Homo sapiens NUP214 (Nuclear pore complex protein Nup214) [P35658] (entries 1 to 237 of 950)

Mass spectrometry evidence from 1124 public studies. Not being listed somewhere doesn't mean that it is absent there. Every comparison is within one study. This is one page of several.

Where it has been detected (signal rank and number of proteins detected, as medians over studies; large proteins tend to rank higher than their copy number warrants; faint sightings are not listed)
testis | no. 68 of 5700 (1 study)
NCI-H929 cells | no. 310 of 8500 (1 study)
OCI-Ly1 cells | no. 300 of 7900 (1 study)
JJN-3 cells | no. 310 of 8400 (1 study)
LM2 cells | no. 310 of 7400 (1 study)
SNU-423 cells | no. 320 of 6600 (1 study)
iPSC-derived neuronal cells | no. 360 of 7600 (1 study)
Hep3B2.1-7 cells | no. 360 of 6600 (1 study)
HaCaT cells (Homo sapiens with Human alphaherpesvirus 1) | no. 340 of 5800 (1 study)
giant cell tumor of bone cells | no. 390 of 7000 (1 study)
A549 cells (Homo sapiens with Simian adenovirus Y25 with Severe acute respiratory syndrome coronavirus 2) | no. 410 of 6400 (1 study)
iPSC-derived neural cells | no. 480 of 8300 (1 study)
Huh7 cells (Homo sapiens with MERS coronavirus) | no. 440 of 6900 (1 study)
GSC456 glioblastoma stem cells | no. 460 of 7000 (1 study)
RC-K8 cells | no. 490 of 7800 (1 study)
D283 Med cells | no. 550 of 9600 (1 study)
naive pluripotent stem cells | no. 370 of 4300 (1 study)
MDA-MB-435 cells | no. 260 of 2000 (1 study)
SNU-C5 cells (Homo sapiens with Escherichia coli) | no. 550 of 9100 (1 study)
head and neck squamous cell carcinoma tumor | no. 560 of 9200 (1 study)
trophectoderm-like cells | no. 550 of 8600 (1 study)
1BR3-hTERT cells | no. 520 of 7400 (1 study)
SNU-C5 cells | no. 540 of 8000 (1 study)
cultured breast cell line | no. 510 of 6900 (1 study)
TIG-3 cells | no. 500 of 6700 (1 study)
embryonic stem cells | no. 530 of 7100 (6 studies, 370 to 1900)
1321N1 cells | no. 660 of 11000 (1 study)
acute myeloid leukemia cells | no. 420 of 4300 (1 study)
urothelial cells | no. 560 of 7500 (1 study)
urothelial cells (Homo sapiens with BK polyomavirus) | no. 560 of 7500 (1 study)
osteosarcoma cells | no. 580 of 7100 (1 study)
tumor | no. 540 of 6200 (1 study)
MCF7 and T47D cells | no. 590 of 7400 (1 study)
urothelial tumoroids | no. 430 of 3800 (1 study)
bone marrow mesenchymal stem cells | no. 590 of 7100 (1 study)
HCCLM3 cells | no. 540 of 5800 (1 study)
renal proximal tubular epithelial cells (Homo sapiens with BK polyomavirus) | no. 620 of 7500 (1 study)
KYSE-270 cells | no. 660 of 8300 (1 study)
293T cells (Homo sapiens with Severe acute respiratory syndrome coronavirus 2) | no. 630 of 7600 (1 study)
HFFF-TERT fibroblasts (Homo sapiens with Human betaherpesvirus 5) | no. 610 of 7000 (2 studies, 570 to 640)
renal proximal tubular epithelial cells | no. 640 of 7500 (1 study)
Panc 10.05 cells | no. 570 of 5500 (1 study)
ovarian clear cell carcinoma cells | no. 610 of 6100 (1 study)
GP2d cells | no. 620 of 6200 (1 study)
LS180 cells | no. 830 of 11000 (1 study)
KBM-7 cells | no. 700 of 7500 (1 study)
iPSC-derived retinal pigment epithelium | no. 700 of 7600 (1 study)
fibroblasts (Homo sapiens with Murine respirovirus) | no. 690 of 7300 (1 study)
peripheral blood mononuclear cells | no. 630 of 6100 (4 studies, 450 to 2900)
Merkel cell carcinoma xenograft tumor (Homo sapiens with Mus musculus) | no. 860 of 11000 (1 study)
cancer cell lines | no. 700 of 6900 (2 studies, 440 to 960)
mesangial cells | no. 710 of 6800 (1 study)
stem cell-derived cerebral organoids | no. 640 of 5600 (1 study)
A549-hACE2 cells (Homo sapiens with Severe acute respiratory syndrome coronavirus 2) | no. 710 of 6700 (1 study)
TEX cells | no. 710 of 6800 (1 study)
SCC13 cells | no. 580 of 4400 (1 study)
Flp-In T-REx 293 cells | no. 800 of 8300 (1 study)
AC16 cells (Homo sapiens with Severe acute respiratory syndrome coronavirus 2) | no. 580 of 4400 (1 study)
A549-hACE2 cells | no. 730 of 6700 (1 study)
NCI-H1568 cells | no. 770 of 7200 (1 study)
LNCaP AI cells | no. 750 of 6700 (1 study)
K562 cells | no. 700 of 5900 (22 studies, middle half 410 to 920)
embryoid bodies | no. 780 of 7200 (1 study)
BJ-5ta cells | no. 740 of 6400 (1 study)
HFFF2 cells (Homo sapiens with Human betaherpesvirus 5) | no. 760 of 6800 (1 study)
ERα-CALUX cells | no. 640 of 4700 (1 study)
fibroblasts (Homo sapiens with human cytomegalovirus) | no. 760 of 6600 (1 study)
MRC-5 cells (Homo sapiens with Simian adenovirus Y25 with Severe acute respiratory syndrome coronavirus 2) | no. 730 of 5900 (1 study)
Huh7 cells (Homo sapiens with SARS coronavirus) | no. 760 of 6500 (1 study)
retinal pigment epithelium | no. 800 of 7100 (1 study)
CD34+ hematopoietic stem/progenitor cells | no. 810 of 7000 (1 study)
fibroblasts (Homo sapiens with Human betaherpesvirus 5) | no. 800 of 6900 (1 study)
Huh7 cells (Homo sapiens with Severe acute respiratory syndrome coronavirus 2) | no. 750 of 5900 (2 studies, 560 to 930)
RH36 cells | no. 640 of 4300 (1 study)
SCaBER cells | no. 730 of 5400 (1 study)
mammary xenograft tumor (Homo sapiens with Mus musculus) | no. 920 of 8100 (1 study)
C-28/I2 cells | no. 650 of 3800 (1 study)
BT-20 cells | no. 820 of 6000 (2 studies, 810 to 840)
U1 cells (Homo sapiens with Human immunodeficiency virus 1) | no. 870 of 6400 (1 study)
MEL202 R625G-DEG cells | no. 970 of 7900 (1 study)
NCM460 cells | no. 410 of 1300 (1 study)
COR-L24 cells | no. 1000 of 8500 (1 study)
TT cells | no. 1000 of 8100 (1 study)
BT-549 cells | no. 870 of 5900 (4 studies, 440 to 1700)
SW480 and SW620 cells | no. 690 of 3700 (1 study)
NBL-S cells | no. 710 of 3900 (1 study)
MDA-MB-231-LM2 cells | no. 860 of 5600 (1 study)
HFFF2 cells | no. 940 of 6700 (1 study)
luminal progenitor cells | no. 880 of 5800 (1 study)
cultured cancer cells | no. 1100 of 8300 (1 study)
Kasumi-1 cells | no. 820 of 5000 (2 studies, 560 to 1100)
MOLT-4 cells | no. 870 of 5600 (2 studies, 720 to 1000)
fibroblasts | no. 960 of 6800 (5 studies, 320 to 2800)
A549 cells (Homo sapiens with Influenza A virus) | no. 990 of 7100 (4 studies, 980 to 2000)
T2 cells | no. 820 of 4700 (1 study)
bladder cancer cell lines | no. 830 of 4900 (1 study)
A-498 cells | no. 870 of 5300 (2 studies, 450 to 1300)
OCI-AML2 cells | no. 930 of 6100 (1 study)
endothelial cells | no. 780 of 4300 (1 study)
KMS-34 cells | no. 820 of 4700 (1 study)
N/TERT-1 keratinocytes | no. 1000 of 6900 (1 study)
astrocytes (Homo sapiens with Human immunodeficiency virus 1 with Severe acute respiratory syndrome coronavirus 2) | no. 900 of 5600 (1 study)
NLF cells | no. 730 of 3600 (1 study)
A549 cells (Homo sapiens with Human adenovirus C serotype 5) | no. 920 of 5600 (1 study)
hESC-derived organoids | no. 1000 of 7200 (1 study)
RKO cells | no. 890 of 5200 (9 studies, middle half 660 to 1100)
induced pluripotent stem cells | no. 1000 of 7200 (19 studies, middle half 900 to 1500)
neural stem cells | no. 1100 of 8400 (2 studies, 980 to 1300)
HFFF-TERT fibroblasts (Homo sapiens with human cytomegalovirus) | no. 940 of 5800 (1 study)
SU.86.86 cells | no. 1100 of 7900 (1 study)
pancreatic neuroendocrine neoplasm | no. 1000 of 7000 (1 study)
kidney tubular epithelial cells | no. 1200 of 9200 (1 study)
A549 cells (Homo sapiens with Influenza B virus) | no. 920 of 5300 (1 study)
MD55A3 cells | no. 1100 of 7700 (1 study)
K029A cells | no. 1000 of 6600 (1 study)
SD-1 cells | no. 960 of 5700 (1 study)
LM3 cells | no. 920 of 5300 (1 study)
SK-MEL-28 cells | no. 1100 of 7000 (2 studies, 710 to 1400)
SH-SY5Y cells | no. 1100 of 7500 (13 studies, middle half 850 to 1400)
osteoblasts | no. 1100 of 7100 (1 study)
MCF7-TR cells | no. 460 of 1300 (1 study)
HL-60 cells | no. 970 of 5500 (4 studies, 310 to 1700)
RS4;11 cells | no. 1000 of 5800 (1 study)
Ewing sarcoma xenograft tumors (Homo sapiens with Mus musculus) | no. 980 of 5600 (1 study)
pleura | no. 970 of 5500 (1 study)
LS1034 cells | no. 1200 of 7900 (1 study)
Mast97 cells | no. 1200 of 8700 (1 study)
mesenchymal stem cells | no. 1000 of 6300 (3 studies, 900 to 2300)
prostate tumor orthograft (Homo sapiens with Mus musculus) | no. 720 of 3000 (1 study)
VM-Cub-1 cells | no. 650 of 2400 (1 study)
MUTZ-3 cells | no. 860 of 4200 (1 study)
EOL-1 cells | no. 1000 of 5900 (1 study)
HEK293T cells (Homo sapiens with Severe acute respiratory syndrome coronavirus 2) | no. 960 of 5200 (1 study)
SK-N-BE(2) cells (Homo sapiens with Human alphaherpesvirus 3) | no. 1000 of 5600 (1 study)
RD cells | no. 1200 of 7700 (2 studies, 850 to 1500)
aortic valve | no. 830 of 3800 (1 study)
SW1990 cells | no. 1100 of 7000 (1 study)
Ishikawa cells | no. 1100 of 6800 (1 study)
synovial membrane | no. 1100 of 7000 (1 study)
MRC-5 cells | no. 930 of 4700 (2 studies, 730 to 1100)
H1299 cells | no. 1200 of 7300 (3 studies, 1100 to 2900)
KM12L4a cells | no. 1000 of 5600 (1 study)
SIG-M5 cells | no. 1000 of 5800 (1 study)
vertebra bone marrow | no. 1000 of 5400 (1 study)
ML-2 cells | no. 1000 of 5800 (1 study)
iPSC-derived cardiac cells | no. 1100 of 6800 (1 study)
HaCaT cells | no. 960 of 4900 (6 studies, 340 to 1600)
SUM159PT cells | no. 1000 of 5600 (5 studies, 590 to 3100)
pelvis bone marrow | no. 1000 of 5500 (1 study)
MelJuSo cells | no. 980 of 5000 (2 studies, 930 to 1000)
OCI-AML5 cells | no. 1100 of 5900 (1 study)
Hs 578T cells | no. 1000 of 5600 (2 studies, 880 to 1200)
SK-BR-3 cells | no. 1000 of 5700 (2 studies, 960 to 1100)
A1847 cells | no. 930 of 4400 (1 study)
HEK293 Flp-In cells | no. 1300 of 8400 (1 study)
A375 cells | no. 1100 of 6000 (13 studies, middle half 960 to 1700)
293T cells | no. 1000 of 5400 (2 studies, 640 to 1400)
lymphoblastoid cells | no. 850 of 3600 (2 studies, 290 to 1400)
astrocytes (Homo sapiens with Severe acute respiratory syndrome coronavirus 2) | no. 1100 of 5600 (1 study)
T24 cells | no. 1100 of 5700 (3 studies, 460 to 1700)
KG-1 cells | no. 1100 of 6000 (1 study)
U-87 MG cells | no. 1200 of 7400 (3 studies, 1000 to 2200)
PLB-985 cells | no. 1100 of 5900 (1 study)
PNT1A cells | no. 1000 of 5300 (1 study)
spleen | no. 810 of 3200 (1 study)
CHP-212 cells | no. 630 of 1900 (1 study)
SET-2 cells | no. 1100 of 5900 (1 study)
MAST109 cells | no. 1300 of 8700 (1 study)
iPSC-derived myoblasts | no. 1100 of 5700 (1 study)
A549 cells | no. 1100 of 6200 (29 studies, middle half 890 to 1600)
SKOV3-IP1 cells | no. 1200 of 6300 (1 study)
skin tumor | no. 1200 of 6500 (1 study)
NB1 cells | no. 1300 of 8300 (2 studies, 600 to 2100)
A549-ACE2 cells (Homo sapiens with Severe acute respiratory syndrome coronavirus 2) | no. 1100 of 5700 (3 studies, 610 to 1800)
gastric cancer cell lines | no. 1300 of 7500 (1 study)
bone marrow plasma cells | no. 1000 of 4900 (2 studies, 350 to 1700)
U937 cells | no. 1100 of 5800 (5 studies, 760 to 1900)
glioma stem cells | no. 1200 of 7000 (3 studies, 1200 to 1900)
memory T cells | no. 1100 of 5500 (1 study)
HBEC3-KT cells | no. 1000 of 4600 (1 study)
NIH:OVCAR-3 cells | no. 1000 of 4900 (1 study)
melanoma | no. 1300 of 7400 (2 studies, 1100 to 1500)
ACH-3P cells | no. 760 of 2600 (1 study)
Huh7 cells | no. 1300 of 7300 (10 studies, middle half 850 to 1900)
pericytes (Homo sapiens with Severe acute respiratory syndrome coronavirus 2) | no. 1200 of 6500 (1 study)
pericytes (Homo sapiens with Human immunodeficiency virus 1 with Severe acute respiratory syndrome coronavirus 2) | no. 1200 of 6500 (1 study)
Caco-2 cells (Homo sapiens with Severe acute respiratory syndrome coronavirus 2) | no. 1100 of 5100 (4 studies, 730 to 1300)
foreskin fibroblasts | no. 1300 of 7200 (1 study)
CD4+CCR6+ T cells | no. 1100 of 5000 (1 study)
DAOY cells | no. 1200 of 5900 (2 studies, 1000 to 1300)
brain endothelial cells | no. 1400 of 8500 (1 study)
KCNR cells | no. 1400 of 8700 (1 study)
UT-7 cells | no. 1200 of 5900 (1 study)
Flp-In 293 cells | no. 1300 of 7700 (1 study)
HAP1 cells | no. 1300 of 7000 (12 studies, middle half 720 to 1500)
lentoid bodies | no. 1400 of 8700 (1 study)
RPMI-8226 cells | no. 1200 of 6200 (2 studies, 650 to 1800)
pericytes | no. 1200 of 6500 (1 study)
SK-N-SH cells (Homo sapiens with Severe acute respiratory syndrome coronavirus 2) | no. 1100 of 4600 (1 study)
A549-ACE2 cells | no. 1200 of 5700 (3 studies, 620 to 1700)
prostate cancer cells | no. 1400 of 8400 (2 studies, 1200 to 1700)
GAMG cells | no. 1300 of 7000 (2 studies, 930 to 1700)
iPS cells | no. 900 of 3400 (5 studies, 800 to 1800)
NT2 cells | no. 1200 of 6100 (2 studies, 840 to 1600)
WM239A cells | no. 1300 of 7200 (1 study)
NUGC-4 cells | no. 760 of 2300 (1 study)
lymphoma cell lines | no. 1500 of 9100 (1 study)
VCaP cells | no. 1300 of 6300 (2 studies, 840 to 1700)
low-grade serous ovarian carcinoma cell lines | no. 1200 of 5500 (1 study)
urothelial tumor cells | no. 980 of 3700 (1 study)
OMM2.3 cells | no. 920 of 3300 (1 study)
MM6 cells | no. 1200 of 5900 (1 study)
THP-1 cells (Homo sapiens with Semliki Forest virus) | no. 1100 of 4900 (1 study)
LOUCY cells | no. 970 of 3600 (1 study)
lung endothelial cells | no. 1500 of 8500 (1 study)
A2780 cells | no. 1300 of 6100 (4 studies, 1100 to 1600)
tumor pericytes | no. 1200 of 5600 (1 study)
hepatocyte spheroids | no. 920 of 3200 (1 study)
Burkitt lymphoma tumor | no. 1100 of 4900 (1 study)
AML cells | no. 1200 of 5800 (4 studies, 480 to 1800)
naive T cells | no. 1200 of 5400 (1 study)
DKFZ-BT66 cells | no. 1200 of 5700 (1 study)
keratinocytes | no. 1100 of 4200 (5 studies, 800 to 2300)
Mono-Mac-6 cells | no. 1300 of 6000 (1 study)
SK-N-SH cells | no. 940 of 3300 (1 study)
hTERT RPE-1 cells | no. 1400 of 7100 (3 studies, 820 to 1900)
SaOS-2 cells | no. 1200 of 5400 (2 studies, 960 to 1500)
H4 cells | no. 1200 of 5100 (1 study)
differentiated neural progenitor cells | no. 1300 of 5900 (1 study)
induced hepatocytes | no. 1300 of 5900 (1 study)
liver endothelial cells | no. 1500 of 8400 (1 study)
cardiac endothelial cells | no. 1500 of 8400 (1 study)
kidney endothelial cells | no. 1500 of 8500 (1 study)
HEL92.1.7 cells | no. 1300 of 5800 (1 study)
THP-1 macrophages (Homo sapiens with Vaccinia virus) | no. 1400 of 7200 (1 study)
ES-2 cells | no. 1200 of 4800 (1 study)
SW480 cells | no. 1400 of 6700 (8 studies, middle half 1100 to 1600)